**APZ42_018887 – Aamy domain-containing protein in Daphnia magna**

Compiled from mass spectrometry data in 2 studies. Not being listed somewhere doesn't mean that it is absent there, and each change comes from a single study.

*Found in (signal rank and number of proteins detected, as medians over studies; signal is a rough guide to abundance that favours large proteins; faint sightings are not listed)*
• gut — no. 580 of 5000 (1 study)
• whole body — no. 1200 of 4400 (1 study)
• whole organism — no. 1300 of 2300 (1 study)